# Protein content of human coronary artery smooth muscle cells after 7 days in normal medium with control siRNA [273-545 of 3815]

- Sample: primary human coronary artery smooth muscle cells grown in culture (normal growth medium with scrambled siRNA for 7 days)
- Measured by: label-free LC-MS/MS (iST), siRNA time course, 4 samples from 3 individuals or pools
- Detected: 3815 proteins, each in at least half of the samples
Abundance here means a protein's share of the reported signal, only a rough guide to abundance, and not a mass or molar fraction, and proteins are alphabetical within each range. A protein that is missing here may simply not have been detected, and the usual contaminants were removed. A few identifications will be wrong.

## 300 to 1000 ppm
A0A109NGN6 (Proteasome subunit alpha type); A0A140VJZ1 (Ubiquitin carboxyl-terminal hydrolase); A0A1P7ZIM8 (LMO7b); A8K132 (cDNA FLJ75476, highly similar to Homo sapiens glutaminase (GLS), mRNA); A8K2S1 (Phospholipase A2); A8K588 (cDNA FLJ76823, highly similar to Homo sapiens splicing factor, arginine/serine-rich 6 (SFRS6), mRNA); A8K7Q1 (cDNA FLJ77770, highly similar to Homo sapiens nucleobindin 1 (NUCB1), mRNA); AHCY; AKR1A1; AKR1B1; ANXA4; AP2A1; ARCN1; ARF1; ATP2A2; B2R983 (cDNA, FLJ94267, highly similar to Homo sapiens glutathione S-transferase omega 1 (GSTO1), mRNA); B2RA03 (cDNA, FLJ94640, highly similar to Homo sapiens keratin 18 (KRT18), mRNA); B2RCM2 (cDNA, FLJ96156, highly similar to Homo sapiens leucyl-tRNA synthetase (LARS), mRNA); B3KXY9 (cDNA FLJ46359 fis, clone TESTI4049786, highly similar to Hexokinase-1); B4DVA7 (Beta-hexosaminidase).
BCAP31; CAPN2; CAPZA1; CAVIN3; CBR1; CCT4; CDC37; CFAP100; COL6A2; COPA; COTL1; DCTN2; DDX1; DLD; DRIP4; E7EVH7 (Kinesin light chain); EEA1; EEF1B2; EIF2S1; eIF3a.
EPB41L2; ERP29; FAM114A1; FAM62A; FBN1; FKBP9; FSCN1; GFPT1; GNAI2; H1-3; HADHA; HARS1; HEL-S-112; HEL-S-129m; HEL-S-276; HEL-S-34; HEXB; HNRNPM; ILK; IMMT.
LAP3; LARP4B; LMAN1; LRRC59; MAPRE1; MDH1; MIF; MTPN; MYH11; MYL9; MYO1C; NAP1L1; NPEPPS; P3H1; PABPC1; PCBP1; PDLIM7; PGD; PGIS; PGM3.
PRDX3; PRIC295; PSMC6; PSMD11; PTBP1; Q53HV2 (T-complex protein 1 subunit eta); Q59EA2 (Coronin); Q59H77 (T-complex protein 1 subunit gamma); RAB11B; RAB7A; RAD23B; RAN; RARS1; RHOA; RPL10A; RPL11; RPL12; RPL17-C18orf32; RPL23; RPL23A.
RPL26; RPL3; RPL5; RPL7; RPN2; RPS13; RPS16; RPS18; RPS20; RPS5; RPS8; RPS9; RTCB; SEC23A; SEPT11; SEPT9; SERBP1; SERPINE1; SERPINE2; SET.
SLC3A2; TALDO1; TCP1; TGFBI; TMEM43; TPD52L2; TUBB2A; UACA; UGGT1; USO1; VAT1; VDAC2; YARS1; YBX1; YWHAH.

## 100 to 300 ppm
A0A140VJS3 (Testicular tissue protein Li 149); A0A140VK65 (Testicular secretory protein Li 65); A0A1U9X9A1 (Valine--tRNA ligase); A8K6Q8 (cDNA FLJ75881, highly similar to Homo sapiens transferrin receptor (p90, CD71) (TFRC), mRNA); ACTR1A; ACTR2; AK1; AKR1C3; ANXA11; APMAP; ARPC1B; ARPC2; ARPC5; ATL3; ATP2B4; ATP6V1A; B2R4C1 (cDNA, FLJ92036, highly similar to Homo sapiens ribosomal protein L31 (RPL31), mRNA); B2R6D0 (26S proteasome non-ATPase regulatory subunit 1); B2R6N9 (cDNA, FLJ93042, highly similar to Homo sapiens signal sequence receptor, alpha (translocon-associated protein alpha) (SSR1), mRNA).
B2R7P8 (cDNA, FLJ93545, highly similar to Homo sapiens 5-aminoimidazole-4-carboxamide ribonucleotide formyltransferase/IMP cyclohydrolase (ATIC), mRNA); B2RAH5 (cDNA, FLJ94919, highly similar to Homo sapiens protein phosphatase 1, regulatory (inhibitor) subunit 12A (PPP1R12A), mRNA); B3KQB4 (PRA1 family protein); B3KUB8 (cDNA FLJ39539 fis, clone PUAEN2008228, highly similar to Platelet glycoprotein 4); B4DNE1 (cDNA FLJ52708, highly similar to Basigin); B4DTU7 (10-formyltetrahydrofolate dehydrogenase); B4E1U9 (cDNA FLJ54776, highly similar to Cell division control protein 42 homolog); C14orf166; CAMK2D; CAPN1; CARS1; CAVIN2; CLTA; CMPK1; CNDP2; COL14A1; COL5A1; COPB2; COPE.
CRYZ; CS; CSTB; CTPS1; DARS1; DBI; DBNL; DCTN1; DDOST; DDX3X; DNM1L; DPP4; DYNC1I2; EDIL3; EML4; ERO1A; ERP44; F4ZW66 (NF110b); FH.
FHL2; FKBP1A; FTH1; GDI1; GMFB; H3BN98 (40S ribosomal protein S15a); H3BNC9 (Cytoplasmic polyadenylation element-binding protein 1); HADHB; hCG_28765; HEL-215; HEL-S-115; HEL-S-47e; HEL-S-66p; HLA-A; HNRNPA3; HNRNPL; HNRPD; IGFBP7; IPO7.
LAMB1; LAMC1; LAMP1; LMCD1; LRPPRC; MAPK1; MATR3; MPRIP; MRC2; MTHFD1; NAMPT; NAPA; NUCB2; PAK2; PARVA; PCYOX1; PDIA3; PDIA5; PEA15.
POSTN; PPP1R7; PROSC; PSMA1; PSMA2; PSMA3; PSMA4; PSMB1; PSMC2; PSMC3; PTGS1; Q59FR8 (Galectin); Q5U043 (S-(hydroxymethyl)glutathione dehydrogenase); QARS1; RAB10; RAI14; RAP1B; RPL13; RPL15.
RPL19; RPL22; RPL7A; RPL8; RPS10; RPS11; RPS14; RPS28; RSU1; S100A13; SARS; SERPINB6; SSB; SSR4; ST13; TARS1; TMED9; TNS1; TUBA1A.
UBE2L3; UTRN; VASP; XRCC5; XRCC6.